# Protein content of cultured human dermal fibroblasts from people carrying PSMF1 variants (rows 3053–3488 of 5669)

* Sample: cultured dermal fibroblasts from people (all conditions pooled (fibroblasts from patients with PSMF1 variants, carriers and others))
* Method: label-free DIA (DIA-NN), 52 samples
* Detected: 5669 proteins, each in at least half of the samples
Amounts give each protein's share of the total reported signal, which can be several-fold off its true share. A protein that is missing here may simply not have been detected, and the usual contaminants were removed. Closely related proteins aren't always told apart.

Gene name	Protein	Share (ppm)	Seen in
PLCG1	1-phosphatidylinositol 4,5-bisphosphate phosphodiesterase gamma-1	33	52/52
RALBP1	RalA-binding protein 1	33	52/52
EIF2D	Eukaryotic translation initiation factor 2D	33	52/52
HSPA4L	Heat shock 70 kDa protein 4L	33	52/52
CHERP	Calcium homeostasis endoplasmic reticulum protein	33	52/52
MRAS	Ras-related protein M-Ras	33	52/52
SLC30A1	Proton-coupled zinc antiporter SLC30A1	33	52/52
PRPF31	U4/U6 small nuclear ribonucleoprotein Prp31	33	52/52
TWSG1	Twisted gastrulation protein homolog 1	33	52/52
SNX33	Sorting nexin-33	33	52/52
PPP1R14B	Protein phosphatase 1 regulatory subunit 14B	33	52/52
CA13	Carbonic anhydrase 13	33	52/52
JUP	Junction plakoglobin	33	52/52
ZFP36L1	mRNA decay activator protein ZFP36L1	33	52/52
MBNL1	Muscleblind-like protein 1	33	52/52
SCRN2	Secernin-2	32	52/52
SF3A2	Splicing factor 3A subunit 2	32	52/52
ACYP2	Acylphosphatase-2	32	52/52
HDAC6	Protein deacetylase HDAC6	32	52/52
RFT1	Man(5)GlcNAc(2)-PP-dolichol translocation protein RFT1	32	52/52
TOGARAM2	TOG array regulator of axonemal microtubules protein 2	32	51/52
GOLGA4	Golgin subfamily A member 4	32	52/52
AFAP1	Actin filament-associated protein 1	32	52/52
UBQLN1	Ubiquilin-1	32	52/52
SACS	Sacsin	32	52/52
RAB4B	Ras-related protein Rab-4B	32	52/52
SNX15	Sorting nexin-15	32	51/52
AAK1	AP2-associated protein kinase 1	32	52/52
SLC25A10	Mitochondrial dicarboxylate carrier	32	52/52
PMPCA	Mitochondrial-processing peptidase subunit alpha	32	52/52
DDX3Y	ATP-dependent RNA helicase DDX3Y	32	31/52
PIP4P1	Type 1 phosphatidylinositol 4,5-bisphosphate 4-phosphatase	32	52/52
PODN	Podocan	32	52/52
TK2	Thymidine kinase 2, mitochondrial	32	52/52
IRGQ	Immunity-related GTPase family Q protein	32	52/52
GASK1B	Golgi-associated kinase 1B	32	48/52
PTMA	Prothymosin alpha	32	50/52
SSH1	Protein phosphatase Slingshot homolog 1	32	52/52
ALG12	Dol-P-Man:Man(7)GlcNAc(2)-PP-Dol alpha-1,6-mannosyltransferase	32	52/52
SYNC	Syncoilin	32	52/52
PHYKPL	5-phosphohydroxy-L-lysine phospho-lyase	32	52/52
OCRL	Inositol polyphosphate 5-phosphatase OCRL	32	52/52
CYB5B	Cytochrome b5 type B	32	52/52
POLR2C	DNA-directed RNA polymerase II subunit RPB3	32	52/52
TMEM245	Transmembrane protein 245	32	52/52
UBE4A	Ubiquitin conjugation factor E4 A	32	52/52
RNF126	E3 ubiquitin-protein ligase RNF126	32	52/52
CDK5	Cyclin-dependent kinase 5	32	52/52
GLYR1	Cytokine-like nuclear factor N-PAC	32	52/52
CC2D1A	Coiled-coil and C2 domain-containing protein 1A	32	52/52
PCID2	PCI domain-containing protein 2	32	52/52
AHCTF1	Protein ELYS	32	52/52
MTA2	Metastasis-associated protein MTA2	32	52/52
IWS1	Protein IWS1 homolog	32	52/52
METAP2	Methionine aminopeptidase 2	32	52/52
VPS51	Vacuolar protein sorting-associated protein 51 homolog	32	52/52
SORD	Sorbitol dehydrogenase	32	52/52
PIGK	GPI-anchor transamidase	32	52/52
IFT27	Intraflagellar transport protein 27 homolog	32	52/52
NUDT16	U8 snoRNA-decapping enzyme	32	52/52
GLUL	Glutamine synthetase	32	52/52
AUP1	Lipid droplet-regulating VLDL assembly factor AUP1	32	52/52
NUP133	Nuclear pore complex protein Nup133	32	52/52
HTATIP2	Protein HTATIP2	32	52/52
POGLUT1	Protein O-glucosyltransferase 1	32	52/52
LGALS8	Galectin-8	32	52/52
PPP6R3	Serine/threonine-protein phosphatase 6 regulatory subunit 3	32	52/52
PTPRG	Receptor-type tyrosine-protein phosphatase gamma	32	52/52
CPT2	Carnitine O-palmitoyltransferase 2, mitochondrial	32	52/52
TOMM34	Mitochondrial import receptor subunit TOM34	32	52/52
NDUFA5	NADH dehydrogenase [ubiquinone] 1 alpha subcomplex subunit 5	32	52/52
NUP88	Nuclear pore complex protein Nup88	32	52/52
INPP5A	Inositol polyphosphate-5-phosphatase A	32	52/52
PPP1R12C	Protein phosphatase 1 regulatory subunit 12C	32	52/52
RAB31	Ras-related protein Rab-31	31	52/52
CSNK1D/CSNK1E	Casein kinase I isoform delta	31	52/52
XXYLT1	Xyloside xylosyltransferase 1	31	52/52
WDR44	WD repeat-containing protein 44	31	52/52
ADGRA2	Adhesion G protein-coupled receptor A2	31	51/52
TNS2	Tensin-2	31	52/52
OSBP2	Oxysterol-binding protein 2	31	34/52
SERINC1	Serine incorporator 1	31	52/52
UBE2O	(E3-independent) E2 ubiquitin-conjugating enzyme	31	52/52
SLC30A5	Proton-coupled zinc antiporter SLC30A5	31	51/52
TMX2	Thioredoxin-related transmembrane protein 2	31	52/52
FAM114A2	Protein FAM114A2	31	52/52
NUP188	Nucleoporin NUP188	31	52/52
NKRF	NF-kappa-B-repressing factor	31	43/52
POLDIP2	Polymerase delta-interacting protein 2	31	52/52
HIKESHI	Protein Hikeshi	31	52/52
ABHD12	Lysophosphatidylserine lipase ABHD12	31	52/52
NEMF	Ribosome quality control complex subunit NEMF	31	52/52
SH3D19	SH3 domain-containing protein 19	31	52/52
SLC12A2	Solute carrier family 12 member 2	31	52/52
JAK1	Tyrosine-protein kinase JAK1	31	52/52
TUBGCP2	Gamma-tubulin complex component 2	31	52/52
TBCE	Tubulin-specific chaperone E	31	52/52
OSBPL3	Oxysterol-binding protein-related protein 3	31	52/52
DR1	Protein Dr1	31	52/52
GLMP	Glycosylated lysosomal membrane protein	31	52/52
FABP5	Fatty acid-binding protein 5	31	52/52
UBE3A	Ubiquitin-protein ligase E3A	31	52/52
QPCTL	Glutaminyl-peptide cyclotransferase-like protein	31	52/52
RIPK1	Receptor-interacting serine/threonine-protein kinase 1	31	52/52
SGPL1	Sphingosine-1-phosphate lyase 1	31	52/52
IFIT3	Interferon-induced protein with tetratricopeptide repeats 3	31	50/52
PPP1R9B	Neurabin-2	31	52/52
CRBN	Protein cereblon	31	52/52
RHOT2	Mitochondrial Rho GTPase 2	31	52/52
TTC7A	Tetratricopeptide repeat protein 7A	31	52/52
TMT1A	Thiol S-methyltransferase TMT1A	31	52/52
PDCL	Phosducin-like protein	31	52/52
ATP2B2	Plasma membrane calcium-transporting ATPase 2	31	52/52
SEMA7A	Semaphorin-7A	31	52/52
ASCC2	Activating signal cointegrator 1 complex subunit 2	31	52/52
STK3	Serine/threonine-protein kinase 3	31	52/52
FADD	FAS-associated death domain protein	31	52/52
GFM1	Elongation factor G, mitochondrial	31	52/52
RPP30	Ribonuclease P protein subunit p30	31	52/52
WDR45B	WD repeat domain phosphoinositide-interacting protein 3	31	52/52
ITGA7	Integrin alpha-7	31	48/52
ATL1	Atlastin-1	31	52/52
USP39	Ubiquitin carboxyl-terminal hydrolase 39	31	52/52
PSMG2	Proteasome assembly chaperone 2	31	52/52
CDC42EP4	Cdc42 effector protein 4	31	52/52
YIPF5	Protein YIPF5	31	52/52
COMP	Cartilage oligomeric matrix protein	31	52/52
EEFSEC	Selenocysteine-specific elongation factor	31	52/52
MOB2	MOB kinase activator 2	31	52/52
SPNS1	Protein spinster homolog 1	31	51/52
RBCK1	RanBP-type and C3HC4-type zinc finger-containing protein 1	31	52/52
JCAD	Junctional cadherin 5-associated protein	30	52/52
MT1F	Metallothionein-1F	30	52/52
CYB5A	Cytochrome b5	30	52/52
CTNNBL1	Beta-catenin-like protein 1	30	52/52
MTMR6	Phosphatidylinositol-3,5-bisphosphate 3-phosphatase MTMR6	30	52/52
MRPS28	Small ribosomal subunit protein bS1m	30	51/52
CYB5R2	NADH-cytochrome b5 reductase 2	30	52/52
DBI	Acyl-CoA-binding protein	30	52/52
METAP1	Methionine aminopeptidase 1	30	52/52
NBAS	NBAS subunit of NRZ tethering complex	30	52/52
CYP20A1	Cytochrome P450 20A1	30	52/52
RASA2	Ras GTPase-activating protein 2	30	52/52
BTN2A1	Butyrophilin subfamily 2 member A1	30	52/52
TCOF1	Treacle protein	30	52/52
PARP9	Protein mono-ADP-ribosyltransferase PARP9	30	52/52
ACYP1	Acylphosphatase-1	30	52/52
KIF13B	Kinesin-like protein KIF13B	30	52/52
IGF2BP1	Insulin-like growth factor 2 mRNA-binding protein 1	30	50/52
NUP98	Nuclear pore complex protein Nup98-Nup96	30	52/52
POLR2E	DNA-directed RNA polymerases I, II, and III subunit RPABC1	30	52/52
COL18A1	Collagen alpha-1(XVIII) chain	30	48/52
PACSIN3	Protein kinase C and casein kinase substrate in neurons protein 3	30	52/52
GREM2	Gremlin-2	30	52/52
BCAS3	BCAS3 microtubule associated cell migration factor	30	52/52
OSBPL2	Oxysterol-binding protein-related protein 2	30	52/52
STBD1	Starch-binding domain-containing protein 1	30	52/52
IFIT5	Interferon-induced protein with tetratricopeptide repeats 5	30	52/52
CYFIP2	Cytoplasmic FMR1-interacting protein 2	30	52/52
BCKDK	Branched-chain alpha-ketoacid dehydrogenase kinase	30	51/52
IGF2	Insulin-like growth factor 2	30	52/52
PPP2R5E	Serine/threonine-protein phosphatase 2A 56 kDa regulatory subunit epsilon isoform	30	52/52
BCAR1	Breast cancer anti-estrogen resistance protein 1	30	52/52
TMEM167B	Protein kish-B	30	52/52
CLCC1	Chloride channel CLIC-like protein 1	30	52/52
SUPV3L1	ATP-dependent RNA helicase SUPV3L1, mitochondrial	30	52/52
ARMC9	LisH domain-containing protein ARMC9	30	52/52
JPH2	Junctophilin-2	30	47/52
MANBA	Beta-mannosidase	30	52/52
RIPOR1	Rho family-interacting cell polarization regulator 1	30	52/52
ATG4B	Cysteine protease ATG4B	30	52/52
LANCL2	LanC-like protein 2	30	52/52
SRPX	Sushi repeat-containing protein SRPX	30	51/52
RABGGTB	Geranylgeranyl transferase type-2 subunit beta	30	52/52
CCAR1	Cell division cycle and apoptosis regulator protein 1	30	52/52
TUBB1	Tubulin beta-1 chain	30	49/52
CELF2	CUGBP Elav-like family member 2	30	49/52
GTPBP1	GTP-binding protein 1	30	52/52
TOP1	DNA topoisomerase 1	30	52/52
SLFN5	Schlafen family member 5	30	52/52
GOLGA7	Golgin subfamily A member 7	30	52/52
NHLRC3	NHL repeat-containing protein 3	30	52/52
CRYZL1	Quinone oxidoreductase-like protein 1	30	52/52
DUSP12	Dual specificity protein phosphatase 12	30	48/52
PMM1	Phosphomannomutase 1	30	52/52
HACD2	Very-long-chain (3R)-3-hydroxyacyl-CoA dehydratase 2	30	52/52
DAP	Death-associated protein 1	30	51/52
RTN2	Reticulon-2	29	52/52
SNRPC	U1 small nuclear ribonucleoprotein C	29	52/52
LSM8	U6 snRNA-associated Sm-like protein LSm8	29	52/52
TRIM16	Tripartite motif-containing protein 16	29	52/52
CRYL1	Lambda-crystallin homolog	29	52/52
FAT4	Protocadherin Fat 4	29	52/52
QTRT1	Queuine tRNA-ribosyltransferase catalytic subunit 1	29	50/52
PEDS1	Plasmanylethanolamine desaturase 1	29	52/52
UBE2B	Ubiquitin-conjugating enzyme E2 B	29	51/52
FBXO3	F-box only protein 3	29	51/52
DVL3	Segment polarity protein dishevelled homolog DVL-3	29	52/52
SIL1	Nucleotide exchange factor SIL1	29	52/52
ABRAXAS2	BRISC complex subunit Abraxas 2	29	52/52
SEH1L	Nucleoporin SEH1	29	52/52
RAB27A	Ras-related protein Rab-27A	29	52/52
SURF1	Surfeit locus protein 1	29	52/52
FDX1	Adrenodoxin, mitochondrial	29	49/52
RMDN2	Regulator of microtubule dynamics protein 2	29	52/52
ARL2BP	ADP-ribosylation factor-like protein 2-binding protein	29	50/52
BICD2	Protein bicaudal D homolog 2	29	52/52
ZW10	Centromere/kinetochore protein zw10 homolog	29	52/52
INPP1	Inositol polyphosphate 1-phosphatase	29	52/52
KIF13A	Kinesin-like protein KIF13A	29	52/52
CSNK1G2/CSNK1G3	Casein kinase I isoform gamma-2	29	50/52
TRIR	Telomerase RNA component interacting RNase	29	52/52
RGS19	Regulator of G-protein signaling 19	29	46/52
CASP8	Caspase-8	29	51/52
DIAPH2	Protein diaphanous homolog 2	29	52/52
DNAJA3	DnaJ homolog subfamily A member 3, mitochondrial	29	52/52
ZRANB2	Zinc finger Ran-binding domain-containing protein 2	29	52/52
GORASP1	Golgi reassembly-stacking protein 1	29	52/52
CADPS	Calcium-dependent secretion activator 1	29	40/52
STC1	Stanniocalcin-1	29	44/52
PYCR3	Pyrroline-5-carboxylate reductase 3	29	52/52
ADAMTS1	A disintegrin and metalloproteinase with thrombospondin motifs 1	29	52/52
TMEM165	Putative divalent cation/proton antiporter TMEM165	29	52/52
NOC3L	Nucleolar complex protein 3 homolog	29	52/52
NUP214	Nuclear pore complex protein Nup214	29	52/52
CPZ	Carboxypeptidase Z	29	51/52
UBE2R2	Ubiquitin-conjugating enzyme E2 R2	29	52/52
DECR2	Peroxisomal 2,4-dienoyl-CoA reductase [(3E)-enoyl-CoA-producing]	29	52/52
RPRD1B	Regulation of nuclear pre-mRNA domain-containing protein 1B	29	52/52
ISCU	Iron-sulfur cluster assembly enzyme ISCU	29	52/52
HNRNPLL	Heterogeneous nuclear ribonucleoprotein L-like	29	52/52
GEMIN5	Gem-associated protein 5	29	52/52
SLC39A10	Zinc transporter ZIP10	29	52/52
SLC2A3	Solute carrier family 2, facilitated glucose transporter member 3	29	52/52
PIEZO1	Piezo-type mechanosensitive ion channel component 1	29	52/52
PDHX	Pyruvate dehydrogenase protein X component, mitochondrial	29	52/52
EHBP1L1	EH domain-binding protein 1-like protein 1	29	52/52
RUSF1	RUS family member 1	29	52/52
KIF2A	Kinesin-like protein KIF2A	29	52/52
MRPS34	Small ribosomal subunit protein mS34	29	52/52
MCM3	DNA replication licensing factor MCM3	29	52/52
C2CD5	C2 domain-containing protein 5	29	51/52
PTPRA	Receptor-type tyrosine-protein phosphatase alpha	29	52/52
KLC2	Kinesin light chain 2	29	52/52
MICU2	Calcium uptake protein 2, mitochondrial	28	52/52
PDS5B	Sister chromatid cohesion protein PDS5 homolog B	28	52/52
GALT	Galactose-1-phosphate uridylyltransferase	28	52/52
EFNB1	Ephrin-B1	28	52/52
FBXO22	F-box only protein 22	28	52/52
ABCA8	ABC-type organic anion transporter ABCA8	28	47/52
CAPN5	Calpain-5	28	52/52
ERAP2	Endoplasmic reticulum aminopeptidase 2	28	39/52
SSH3	Protein phosphatase Slingshot homolog 3	28	52/52
VNN2	Pantetheine hydrolase VNN2	28	50/52
GRSF1	G-rich sequence factor 1	28	52/52
BCL10	B-cell lymphoma/leukemia 10	28	52/52
PTK2	Focal adhesion kinase 1	28	52/52
THUMPD3	tRNA (guanine(6)-N(2))-methyltransferase THUMP3	28	52/52
GPD1L	Glycerol-3-phosphate dehydrogenase 1-like protein	28	52/52
FABP3	Fatty acid-binding protein, heart	28	50/52
NOC2L	Nucleolar complex protein 2 homolog	28	52/52
PDCL3	Phosducin-like protein 3	28	52/52
EXOSC7	Exosome complex component RRP42	28	41/52
SHC1	SHC-transforming protein 1	28	52/52
EPHB3	Ephrin type-B receptor 3	28	52/52
IKBKE	Inhibitor of nuclear factor kappa-B kinase subunit epsilon	28	50/52
XRN1	5'-3' exoribonuclease 1	28	52/52
PADI2	Protein-arginine deiminase type-2	28	31/52
PTEN	Phosphatidylinositol 3,4,5-trisphosphate 3-phosphatase and dual-specificity protein phosphatase PTEN	28	52/52
PHKB	Phosphorylase b kinase regulatory subunit beta	28	52/52
PEX14	Peroxisomal membrane protein PEX14	28	52/52
DRAP1	Dr1-associated corepressor	28	52/52
SYNJ2BP	Synaptojanin-2-binding protein	28	52/52
CYP1B1	Cytochrome P450 1B1	28	52/52
MSI2	RNA-binding protein Musashi homolog 2	28	52/52
AGO3	Protein argonaute-3	28	51/52
STX2	Syntaxin-2	28	52/52
C3orf20	Uncharacterized protein C3orf20	28	46/52
DERL2	Derlin-2	28	52/52
TAB1	TGF-beta-activated kinase 1 and MAP3K7-binding protein 1	28	52/52
CALCOCO2	Calcium-binding and coiled-coil domain-containing protein 2	28	52/52
DDX19B	ATP-dependent RNA helicase DDX19B	28	51/52
APP	Amyloid-beta precursor protein	28	52/52
RPF2	Ribosome production factor 2 homolog	28	52/52
NAT14	Probable N-acetyltransferase 14	28	52/52
POLE3	DNA polymerase epsilon subunit 3	28	49/52
MRI1	Methylthioribose-1-phosphate isomerase	28	52/52
B3GLCT	Beta-1,3-glucosyltransferase	28	52/52
CFAP47	Cilia- and flagella-associated protein 47	28	44/52
EIF2B2	Translation initiation factor eIF2B subunit beta	28	52/52
MRPS27	Small ribosomal subunit protein mS27	28	52/52
TEAD1/TEAD3	Transcriptional enhancer factor TEF-1	28	51/52
PSIP1	PC4 and SFRS1-interacting protein	28	52/52
UBR1	E3 ubiquitin-protein ligase UBR1	28	52/52
ACADS	Short-chain specific acyl-CoA dehydrogenase, mitochondrial	28	52/52
LDLRAP1	Low density lipoprotein receptor adapter protein 1	28	52/52
SMAP2	Stromal membrane-associated protein 2	28	52/52
MYT1L	Myelin transcription factor 1-like protein	28	51/52
TRIM22	E3 ubiquitin-protein ligase TRIM22	28	52/52
GRN	Progranulin	28	52/52
CARS2	Probable cysteine--tRNA ligase, mitochondrial	28	52/52
NDUFB6	NADH dehydrogenase [ubiquinone] 1 beta subcomplex subunit 6	28	52/52
SMARCA2/SMARCA4	SWI/SNF-related matrix-associated actin-dependent regulator of chromatin subfamily A member 2	28	52/52
NHERF2	Na(+)/H(+) exchange regulatory cofactor NHE-RF2	28	52/52
ZFP91	E3 ubiquitin-protein ligase ZFP91	28	44/52
RHOB	Rho-related GTP-binding protein RhoB	28	52/52
AGPAT3	1-acyl-sn-glycerol-3-phosphate acyltransferase gamma	28	52/52
SELENOF	Selenoprotein F	28	52/52
BYSL	Bystin	28	52/52
VPS37A	Vacuolar protein sorting-associated protein 37A	28	52/52
MFF	Mitochondrial fission factor	28	52/52
FADS3	Fatty acid desaturase 3	28	52/52
GOSR2	Golgi SNAP receptor complex member 2	28	52/52
TRMT112	Multifunctional methyltransferase subunit TRM112-like protein	28	52/52
TBC1D5	TBC1 domain family member 5	27	52/52
TTC39C	Tetratricopeptide repeat protein 39C	27	52/52
MIX23	Protein MIX23	27	52/52
PTPN9	Tyrosine-protein phosphatase non-receptor type 9	27	52/52
SIAE	Sialate O-acetylesterase	27	52/52
SLC16A7	Monocarboxylate transporter 2	27	52/52
GOLPH3L	Golgi phosphoprotein 3-like	27	51/52
PAXX	Protein PAXX	27	52/52
EPB41	Protein 4.1	27	52/52
CRADD	Death domain-containing protein CRADD	27	49/52
BPHL	Serine hydrolase BPHL	27	36/52
EBNA1BP2	Probable rRNA-processing protein EBP2	27	52/52
ARMC10	Armadillo repeat-containing protein 10	27	52/52
GRK2	Beta-adrenergic receptor kinase 1	27	52/52
TANGO2	Transport and Golgi organization protein 2 homolog	27	52/52
STC2	Stanniocalcin-2	27	50/52
CTSV	Cathepsin L2	27	49/52
CRELD2	Protein disulfide isomerase CRELD2	27	52/52
BCKDHB	2-oxoisovalerate dehydrogenase subunit beta, mitochondrial	27	52/52
RABL2A/RABL2B	Rab-like protein 2A	27	52/52
IRS2	Insulin receptor substrate 2	27	52/52
METTL26	Methyltransferase-like 26	27	52/52
GALC	Galactocerebrosidase	27	49/52
TMEM106B	Transmembrane protein 106B	27	52/52
ARL4C	ADP-ribosylation factor-like protein 4C	27	52/52
COPS7B	COP9 signalosome complex subunit 7b	27	52/52
HTRA2	Serine protease HTRA2, mitochondrial	27	52/52
BACC1	BPTF-associated chromatin complex component 1	27	52/52
SDF2L1	Stromal cell-derived factor 2-like protein 1	27	52/52
PPP2R5A	Serine/threonine-protein phosphatase 2A 56 kDa regulatory subunit alpha isoform	27	52/52
USP10	Ubiquitin carboxyl-terminal hydrolase 10	27	52/52
PROS1	Vitamin K-dependent protein S	27	52/52
COG6	Conserved oligomeric Golgi complex subunit 6	27	52/52
VPS13A	Intermembrane lipid transfer protein VPS13A	27	52/52
MGAT2	Alpha-1,6-mannosyl-glycoprotein 2-beta-N-acetylglucosaminyltransferase	27	52/52
TRIP11	Thyroid receptor-interacting protein 11	27	52/52
RIMOC1	RAB7A-interacting MON1-CCZ1 complex subunit 1	27	52/52
BTN3A3	Butyrophilin subfamily 3 member A3	27	52/52
KIRREL1	Kin of IRRE-like protein 1	27	52/52
FUT8	Alpha-(1,6)-fucosyltransferase	27	52/52
PPP1R2	Protein phosphatase inhibitor 2	27	52/52
ACOT8	Acyl-coenzyme A thioesterase 8	27	52/52
XPC	DNA repair protein complementing XP-C cells	27	46/52
CTSF	Cathepsin F	27	50/52
MRPL11	Large ribosomal subunit protein uL11m	27	52/52
NUDT3	Diphosphoinositol polyphosphate phosphohydrolase 1	27	52/52
FMR1	Fragile X messenger ribonucleoprotein 1	27	52/52
IK	Protein Red	27	52/52
AASDHPPT	L-aminoadipate-semialdehyde dehydrogenase-phosphopantetheinyl transferase	27	52/52
S100A9	Protein S100-A9	27	51/52
STX18	Syntaxin-18	27	52/52
THOC3	THO complex subunit 3	27	52/52
KIF3B	Kinesin-like protein KIF3B	27	52/52
NUB1	NEDD8 ultimate buster 1	27	52/52
HSPB2	Heat shock protein beta-2	27	51/52
ZFYVE21	Zinc finger FYVE domain-containing protein 21	27	52/52
PUDP	Pseudouridine-5'-phosphatase	27	51/52
SMAD4	Mothers against decapentaplegic homolog 4	27	52/52
EFCAB5	EF-hand calcium-binding domain-containing protein 5	27	40/52
LACTB2	Endoribonuclease LACTB2	27	52/52
CD14	Monocyte differentiation antigen CD14	27	52/52
TACO1	Translational activator of cytochrome c oxidase 1	27	52/52
PALS2	Protein PALS2	27	52/52
TBC1D22A	TBC1 domain family member 22A	27	52/52
AP3M2	AP-3 complex subunit mu-2	26	52/52
RPL37	Large ribosomal subunit protein eL37	26	52/52
DHX30	ATP-dependent RNA helicase DHX30	26	52/52
PCYT2	Ethanolamine-phosphate cytidylyltransferase	26	52/52
ADAM10	Disintegrin and metalloproteinase domain-containing protein 10	26	52/52
NADSYN1	Glutamine-dependent NAD(+) synthetase	26	52/52
TNFAIP8	Tumor necrosis factor alpha-induced protein 8	26	52/52
LSM7	U6 snRNA-associated Sm-like protein LSm7	26	52/52
AFG2B	ATPase family gene 2 protein homolog B	26	52/52
ICMT	Protein-S-isoprenylcysteine O-methyltransferase	26	52/52
ISYNA1	Inositol-3-phosphate synthase 1	26	52/52
BLOC1S1	Biogenesis of lysosome-related organelles complex 1 subunit 1	26	51/52
RBBP7	Histone-binding protein RBBP7	26	52/52
LMF1	Lipase maturation factor 1	26	51/52
COG2	Conserved oligomeric Golgi complex subunit 2	26	52/52
SLC27A3	Long-chain fatty acid transport protein 3	26	52/52
LRRC8A	Volume-regulated anion channel subunit LRRC8A	26	52/52
NCBP1	Nuclear cap-binding protein subunit 1	26	52/52
MTIF2	Translation initiation factor IF-2, mitochondrial	26	52/52
CBFB	Core-binding factor subunit beta	26	52/52
CETN2	Centrin-2	26	52/52
ARL15	ADP-ribosylation factor-like protein 15	26	52/52
PIGU	GPI-anchor transamidase component PIGU	26	51/52
RMC1	Regulator of MON1-CCZ1 complex	26	52/52
MAN2A2	Alpha-mannosidase 2x	26	52/52
ABHD10	Palmitoyl-protein thioesterase ABHD10, mitochondrial	26	52/52
FAM20B	Glycosaminoglycan xylosylkinase	26	52/52
GET4	Golgi to ER traffic protein 4 homolog	26	52/52
ZFR	Zinc finger RNA-binding protein	26	52/52
EXOSC2	Exosome complex component RRP4	26	52/52
LDAH	Lipid droplet-associated hydrolase	26	52/52
SNX7	Sorting nexin-7	26	52/52
BOLA2	BolA-like protein 2	26	52/52
WDR43	WD repeat-containing protein 43	26	52/52
RHOT1	Mitochondrial Rho GTPase 1	26	52/52
CD200	OX-2 membrane glycoprotein	26	39/52
SART1	U4/U6.U5 tri-snRNP-associated protein 1	26	52/52
KDELR3	ER lumen protein-retaining receptor 3	26	52/52
RBMXL1	RNA binding motif protein, X-linked-like-1	26	52/52
KPNA2	Importin subunit alpha-1	26	52/52
MFN2	Mitofusin-2	26	52/52
APOO	MICOS complex subunit MIC26	26	52/52
SLC39A14	Metal cation symporter ZIP14	26	52/52
POLR1C	DNA-directed RNA polymerases I and III subunit RPAC1	26	52/52
GAMT	Guanidinoacetate N-methyltransferase	26	52/52
USP24	Ubiquitin carboxyl-terminal hydrolase 24	26	52/52
COG4	Conserved oligomeric Golgi complex subunit 4	26	52/52
WDR48	WD repeat-containing protein 48	26	52/52
PIP5K1C	Phosphatidylinositol 4-phosphate 5-kinase type-1 gamma	26	52/52
SMARCA5	SWI/SNF-related matrix-associated actin-dependent regulator of chromatin subfamily A member 5	26	52/52
CNOT2	CCR4-NOT transcription complex subunit 2	26	52/52
KCNAB2	Voltage-gated potassium channel subunit beta-2	26	45/52
RPL7L1	Ribosomal protein uL30-like	26	52/52
PPP3CB	Serine/threonine-protein phosphatase 2B catalytic subunit beta isoform	26	52/52
TRIM21	E3 ubiquitin-protein ligase TRIM21	26	52/52
BNIP1	Vesicle transport protein SEC20	26	52/52
NUP153	Nuclear pore complex protein Nup153	26	52/52
KGD4	Alpha-ketoglutarate dehydrogenase component 4	26	52/52